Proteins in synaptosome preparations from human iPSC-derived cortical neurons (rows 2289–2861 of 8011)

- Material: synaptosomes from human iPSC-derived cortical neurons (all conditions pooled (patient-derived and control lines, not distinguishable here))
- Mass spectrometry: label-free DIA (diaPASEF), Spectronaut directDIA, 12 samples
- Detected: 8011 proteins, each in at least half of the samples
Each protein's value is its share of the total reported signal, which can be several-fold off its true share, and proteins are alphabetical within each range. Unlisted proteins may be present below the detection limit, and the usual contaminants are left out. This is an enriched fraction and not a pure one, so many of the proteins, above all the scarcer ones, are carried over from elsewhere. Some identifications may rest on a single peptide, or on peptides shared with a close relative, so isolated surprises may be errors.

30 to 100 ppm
- AASS
- ABCA3
- ABCB6
- ACACA
- ACAD9
- ACO1
- ACOT9
- ACSF2
- ACVR1
- ADAM15
- ADAR
- ADGRL1
- ADGRL2
- ADK
- ADSS2
- AGO3
- AHCYL1
- AKT1
- ALDH16A1
- ANK3
- ANKHD1
- AP1S2
- AP3D1
- AP3M2
- APBA1
- APEH
- APIP
- APOE
- ARFGEF1
- ARFIP2
- ARG2
- ARHGAP23
- ARPIN
- ASAP1
- ASCC2
- ASTN1
- ATG4B
- ATIC
- ATP8A2
- ATRN
- B3GAT3
- BACC1
- BCKDHB
- BLMH
- BPNT1
- BRAT1
- BRD4
- BRI3BP
- BRSK1
- BSN
- BTBD17
- C11orf98
- C19orf12
- C1orf198
- CAD
- CADM2
- CADM4
- CAMK1
- CAMK2G
- CAPN2
- CAPN5
- CARM1
- CASKIN1
- CBFB
- CBR3
- CBS
- CCDC22
- CD47
- CDIPT
- CDK16
- CDK5
- CDK5RAP3
- CELF2
- CELF4
- CELSR3
- CFDP1
- CHMP1A
- CHMP2B
- CHORDC1
- CHP1
- CLNS1A
- CLPX
- CLVS2
- CNIH4
- CNTNAP2
- COMMD10
- COMT
- COPB1
- COPS6
- COPS7A
- COX19
- COX20
- CPNE4
- CROCC
- CSNK1G1
- CTSA
- CTSC
- CUEDC1
- CYP51A1
- CYRIB
- DAD1
- DBR1
- DCUN1D1
- DDX42
- DERL2
- DHCR24
- DHRS7
- DHX36
- DIP2C
- DLG1
- DLG3
- DLG4
- DMD
- DNAJA1
- DNAJC3
- DNAJC7
- DRG2
- DSG3
- DTNA
- DTYMK
- DYNLL2
- DYRK1A
- EARS2
- ECHDC1
- ECSIT
- EDIL3
- EEPD1
- EFL1
- EIF1AY
- EIF2AK2
- EIF2B3
- EIF2B4
- EIF5B
- EIF6
- ELMO2
- ELOB
- EML1
- ENSA
- EPB41
- ERAP1
- ERLEC1
- EXOC2
- EXOG
- FABP3
- FADS2
- FAHD1
- FAM32A
- FARS2
- FEN1
- FGD4
- FKBP10
- FKBP8
- FLAD1
- FLYWCH2
- FMR1
- FN3KRP
- FNDC3A
- FOXK1
- FSD1L
- FTO
- FUNDC1
- GAA
- GALM
- GALNT2
- GAMT
- GBA1
- GBA2
- GCDH
- GDPD1
- GFM1
- GFUS
- GGT7
- GLO1
- GMPPA
- GOLGA4
- GOLGA7
- GORASP2
- GPAA1
- GPC2
- GPD1
- GPD1L
- GPT2
- GRAMD1A
- GRIA1
- GRIA2
- GRPEL1
- GSPT2
- GSTA4
- GTF3C4
- GTPBP4
- GUSB
- H6PD
- HBS1L
- HCCS
- HDGFL3
- HEATR3
- HEBP2
- HECW1
- HINT3
- HLA-A
- HSD17B8
- HSP90AA2P
- HSPA6
- HTATSF1
- IDI1
- IER3IP1
- IGF2R
- IGSF21
- ILDR2
- IMPA1
- INPP5K
- ISCU
- ISLR2
- ITFG1
- ITGA2
- ITGAE
- ITPK1
- IVD
- JAKMIP1
- KCTD7
- KDM1A
- KIAA1143
- KIAA2013
- KIF5A
- KIFAP3
- KLC3
- KPNA4
- KRTCAP2
- KTN1
- LAMTOR4
- LBR
- LDHAL6B
- LEMD2
- LGALS3
- LIMA1
- LMAN2L
- LRRC1
- LSM2
- LSM6
- LSM7
- LYSMD1
- LZTFL1
- MACROH2A1
- MACROH2A2
- MANBA
- MAP2K1
- MARK3
- MAT2B
- MB21D2
- MCM3
- MCM5
- MEAK7
- MECR
- METAP2
- METTL16
- METTL26
- MFAP1
- MFN2
- MGST1
- MIA3
- MIB1
- MICALL1
- MICU1
- MIEF1
- MIF
- MMAA
- MMP15
- MOGS
- MOXD1
- MPI
- MPV17
- MRPL17
- MRPL22
- MRPL24
- MRPL42
- MRPL47
- MRPL48
- MRPL50
- MRPL57
- MRPL9
- MRPS14
- MRPS15
- MRPS26
- MRPS27
- MRPS5
- MRPS9
- MSI2
- MT-CYB
- MT-ND6
- MTA2
- MTHFD1L
- MTMR1
- MVK
- MYH11
- MYO5C
- MYO6
- NAA15
- NACAD
- NAMPT
- NBAS
- NCS1
- NCSTN
- NDRG3
- NDUFA11
- NDUFA2
- NDUFAF3
- NDUFAF4
- NDUFB5
- NECAB2
- NECTIN1
- NELFA
- NELFE
- NHSL1
- NKIRAS2
- NME2P1
- NOSIP
- NQO1
- NRDC
- NRP2
- NSG2
- NSL1
- NT5C3A
- NTM
- NTPCR
- NUDCD1
- NUDT12
- NUDT14
- NUDT5
- NUFIP2
- NUP205
- NUP35
- OSBPL5
- OTUD6B
- OVCA2
- OXA1L
- PABPC4
- PABPN1
- PACSIN3
- PARD3
- PARVA
- PATL1
- PAWR
- PAXX
- PBXIP1
- PDCD6IP
- PDE10A
- PDE12
- PDE6D
- PDGFRB
- PDHA2
- PDK3
- PDP1
- PDZD8
- PELP1
- PEX11B
- PFDN1
- PGAP1
- PHLDB1
- PHYKPL
- PIGK
- PIGT
- PIGU
- PIK3R1
- PITHD1
- PITPNC1
- PITRM1
- PLCB3
- PLCD1
- PLEKHO2
- PLIN3
- PLPBP
- PLPPR3
- PLXNA3
- PLXNC1
- PNN
- PNPLA8
- POFUT1
- POFUT2
- POLDIP2
- POLDIP3
- POLR2A
- POTEI
- PPIL4
- PPP1R8
- PPP2R5B
- PPP6R2
- PPP6R3
- PRKACA
- PRKAG1
- PRKAR2A
- PRKD1
- PRMT5
- PRPF40A
- PRR3
- PSD
- PSD2
- PSMB7
- PSMG1
- PTGFRN
- PUM1
- PXN
- PYCR1
- PYCR2
- QSOX2
- RAB30
- RAB33A
- RAB39B
- RAB4A
- RABGEF1
- RABL3
- RAE1
- RAF1
- RALY
- RANBP6
- RBM12B
- RBM4
- RBM8A
- RBX1
- RCC1L
- RCOR3
- RECQL5
- RER1
- RETREG3
- RGS7
- RHBDD2
- RHOT2
- RIC8A
- RNF114
- RNF126
- RNF185
- RNF214
- RNF7
- RNMT
- RNPS1
- ROBO2
- RPA3
- RPAP3
- RPL23
- RPS23
- RPS27
- RSRC2
- RUFY1
- RUSF1
- S100A8
- S100A9
- SAR1B
- SARAF
- SART1
- SAT2
- SBF1
- SCAMP4
- SCFD1
- SDF2
- SDK2
- SDR39U1
- SEH1L
- SEL1L
- SEMA4D
- SEPTIN8
- SH3GL2
- SH3GLB1
- SHANK2
- SHPK
- SIRPA
- SIRT3
- SLC12A2
- SLC25A6
- SLC2A1
- SLC2A3
- SLC8A2
- SMAD1
- SMAP2
- SMARCAD1
- SMARCC2
- SMG9
- SMOC1
- SMS
- SMU1
- SNF8
- SNU13
- SOWAHC
- SOX6
- SPAST
- SPCS3
- SPIRE1
- SPTLC1
- SQSTM1
- SSBP3
- STARD3NL
- STMN3
- STRN
- STRN3
- STX1A
- STX8
- SUCLG2
- SZRD1
- TACC2
- TAOK1
- TAPBP
- TBC1D24
- TBC1D2B
- TBCA
- TCEA2
- TCERG1
- TECPR1
- TENM1
- TENM4
- TERF2IP
- TFCP2
- THOC1
- THUMPD1
- TLE4
- TLK1
- TM7SF2
- TMED2
- TMEM14C
- TMEM160
- TMEM184C
- TMEM192
- TMEM33
- TMEM63B
- TMEM65
- TMEM87A
- TNPO3
- TRAPPC1
- TRAPPC13
- TRAPPC6B
- TRIM46
- TSNAX
- TTYH3
- TUBG1
- TUBGCP6
- TXLNG
- TXNRD1
- TXNRD2
- U2AF2
- UBA52
- UBE2R2
- UBE4B
- UQCC6
- USP10
- USP11
- USP14
- USP39
- USP47
- USP8
- VCAN
- VCL
- VKORC1L1
- VPS28
- VPS4B
- VPS51
- VPS53
- VPS9D1
- VSNL1
- WASHC2A
- WASHC4
- WBP11
- WDR45B
- WFS1
- WNK1
- XPO1
- XPO5
- XRN2
- XXYLT1
- YIPF5
- YTHDF1
- ZC3H13
- ZC3H14
- ZC3H4
- ZFPL1
- ZNF207
- ZNF706